**Homo sapiens Kelch repeat and BTB domain-containing protein 8 (KBTBD8) [Q8NFY9]**

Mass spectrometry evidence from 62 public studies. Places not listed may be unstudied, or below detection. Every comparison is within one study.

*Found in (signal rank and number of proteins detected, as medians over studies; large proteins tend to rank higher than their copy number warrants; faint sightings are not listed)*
  embryoid bodies [#2800 of 9500 (1 study)]
  T-REx-293 cells [#2500 of 5200 (1 study)]
  NCI-H929 cells [#3300 of 8500 (1 study)]
  trophectoderm-like cells [#3600 of 8600 (1 study)]
  JJN-3 cells [#3700 of 8400 (1 study)]
  iPSC-derived microglia [#3500 of 6500 (1 study)]
  blastocyst [#3400 of 5800 (1 study)]
  K562 cells [#4100 of 7700 (5 studies, 3000 to 5400)]
  MM.1S cells [#4000 of 7000 (3 studies, 2100 to 4300)]
  THP-1 macrophages [#4000 of 7100 (1 study)]
  SD-1 cells [#3600 of 5700 (1 study)]
  THP-1 macrophages (Homo sapiens with Vaccinia virus) [#4100 of 7200 (1 study)]
  Jurkat cells [#4500 of 8100 (4 studies, 2500 to 6000)]
  RKO cells [#4300 of 7300 (3 studies, 3700 to 5100)]
  lymphoma cell lines [#4900 of 9100 (1 study)]
  KBM-7 cells [#4600 of 7500 (1 study)]
  KYSE-270 cells [#4800 of 8300 (1 study)]
  HAP1 cells [#4900 of 8500 (3 studies, 4800 to 5900)]
  MV4-11 cells [#4600 of 7400 (1 study)]
  HL-60 cells [#4100 of 5900 (1 study)]
  Ramos cells [#4500 of 6800 (1 study)]
  NALM-6 cells [#5200 of 8100 (1 study)]
  induced pluripotent stem cells [#5000 of 7700 (7 studies, 2800 to 5400)]
  HEK293T cells [#5900 of 9100 (2 studies, 5600 to 6100)]
  D283 Med cells [#6200 of 9600 (1 study)]
  embryonic stem cells [#6200 of 9000 (1 study)]
  Merkel cell carcinoma xenograft tumor (Homo sapiens with Mus musculus) [#6900 of 11000 (1 study)]

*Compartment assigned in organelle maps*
  cytosol, including cytoskeleton [HCC827 cells, MCF7 cells, U251 cells]
  nucleus (UniProt gives cytoplasm and cytoskeleton) [Flp-In 293 cells]
  cytosol [HEK293 cells]

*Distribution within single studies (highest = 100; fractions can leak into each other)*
  MN-60 cells 100, A3 cells 84, COG-LL-356h cells 78, Jurkat cells 73, down to TMD5 cells 19
  fractions of neural stem cells: cytosol 100, whole 79, nucleus 39
  K562 cells 100, MOLM-16 cells 61, NOMO-1 cells 46

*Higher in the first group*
  EBV infection (2 days) vs uninfected — primary B cells isolated from human peripheral blood and cultured — 2.6× (n=3)
  EBV infection (4 days) vs uninfected — primary B cells isolated from human peripheral blood and cultured — 2.3× (n=3)
  EBV infection (7 days) vs uninfected — primary B cells isolated from human peripheral blood and cultured — 1.7× (n=3)
  TM9SF2 knockdown vs non-targeting shRNA control — human H460 lung cancer cells — 1.9× (n=3)
  acetaminophen plus interleukin-6 vs interleukin-6 alone — human HepG2 hepatoma cells — 1.7× (n=3)
  acetaminophen vs DMSO vehicle — human HepG2 hepatoma cells — 1.6× (n=3)
  elesclomol with CuCl2 vs vehicle (DMSO) — human HT-1080 fibrosarcoma cells — 2× (n=3)
  Inflachromene (5 days) vs untreated — proliferative early-passage human IMR90 lung fibroblasts — quantified only in Inflachromene (n=3)
  hydrogen peroxide (2 h, lysed 24 h later) vs untreated — proliferative early-passage human IMR90 lung fibroblasts — 2.8× (n=3)
  HSV-1 (MOI 1, 5 days) vs mock infection — human iPSC-derived (KOLF2.1J) neurons differentiated for 21 days — 2× (n=3)
  day 9 of differentiation vs day 0 iPSCs — human Ff-I01 iPSCs differentiated into hepatocyte-like cells in 2D culture — 4.9× (n=3)
  day 11 of differentiation vs day 0 iPSCs — human Ff-I01 iPSCs differentiated into hepatocyte-like cells in 2D culture — 4.1× (n=3)
  day 13 of differentiation vs day 0 iPSCs — human Ff-I01 iPSCs differentiated into hepatocyte-like cells in 2D culture — 2.5× (n=3)
  erdafitinib-resistant vs parental — human JMSU1 bladder cancer cells — 5.7× (n=3)
  prostratin vs untreated — human U1 promonocytic cells latently infected with HIV-1 — 1.7× (n=3)
  DON plus prostratin vs untreated — human U1 promonocytic cells latently infected with HIV-1 — 1.3× (n=3)

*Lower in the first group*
  cortical organoids (IDMA medium) vs undifferentiated iPSCs — 10-week cortical organoids differentiated from human induced pluripotent stem cells vs human induced pluripotent stem cells (UCLiOO017-A-1 line) — quantified only in iPSC (n=3)
  embryoid bodies vs iPSCs — embryoid bodies differentiated from human hi12 iPSCs vs human hi12 induced pluripotent stem cells — 1.7× (n=3)
  embryoid body differentiation vs undifferentiated stem cells — embryoid bodies differentiated from human HS980 embryonic stem cells vs human HS980 embryonic stem cells — 2× (n=3)
  Ngn2-induced neurons (18 days) vs hiPSCs — human hiPSC-derived Ngn2-induced neurons vs human hiPSCs — 13× (n=2)
  day 2 vs day 0 of neuronal differentiation — H9 human embryonic stem cells differentiating into induced neurons by NGN2 induction — 1.5× (n=2)
  day 4 vs day 0 of neuronal differentiation — H9 human embryonic stem cells differentiating into induced neurons by NGN2 induction — 2.5× (n=2)
  day 6 vs day 0 of neuronal differentiation — H9 human embryonic stem cells differentiating into induced neurons by NGN2 induction — 3.1× (n=2)
  day 8 vs day 0 of neuronal differentiation — H9 human embryonic stem cells differentiating into induced neurons by NGN2 induction — 3× (n=2); this study has 2 more such comparisons
  day 14 of neuronal induction vs undifferentiated iPSCs — human iPSC-derived cells carrying doxycycline-inducible NGN2, cultured feeder-free — quantified only in iPSC (n=3)
  iPSC-derived endothelial cells (day 21) vs undifferentiated iPSCs — human iPSC-derived endothelial cells vs human induced pluripotent stem cells — quantified only in iPSC (n=3)
  day 17 of differentiation vs day 0 — human induced pluripotent stem cells differentiated into keratinocytes in culture — 3.7× (n=5)
  day 3 of neuronal differentiation vs undifferentiated iPSCs — human KOLF2.1J iPSCs differentiated into neurons in culture — 2.5× (n=5)
  day 7 of neuronal differentiation vs undifferentiated iPSCs — human KOLF2.1J iPSCs differentiated into neurons in culture — 7.7× (n=5)
  day 3 vs day 0 of doxycycline-induced NGN3 differentiation — human NGN3-inducible iPSC-derived neurons (NGN3m line) differentiated in culture — quantified only in Day 0 (n=3)
  day 5 vs day 0 of doxycycline-induced NGN3 differentiation — human NGN3-inducible iPSC-derived neurons (NGN3m line) differentiated in culture — quantified only in Day 0 (n=3)
  DOT1L inhibitor plus EZH2 inhibitor vs DMSO — human OCI-Ly8 diffuse large B cell lymphoma cells — 1.5× (n=4)

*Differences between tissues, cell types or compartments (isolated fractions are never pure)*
  HT-29 cells vs iPSCs — Homo sapiens — 3.9× lower (n=3)
  nucleus vs whole cell input — human neural stem cells — 2× lower (n=4)
  nucleus vs cytosol — human neural stem cells — 2.5× lower (n=4)

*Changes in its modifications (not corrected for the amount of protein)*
  K178 acetylation (Q8NFY9): HDAC3 knockout with catalytically inactive HDAC3 vs wild type — human HAP1 cells — 1.7× higher (n=3)
  K316 acetylation (Q8NFY9): HDAC3 knockout with catalytically inactive HDAC3 vs wild type — human HAP1 cells — 1.6× higher (n=3)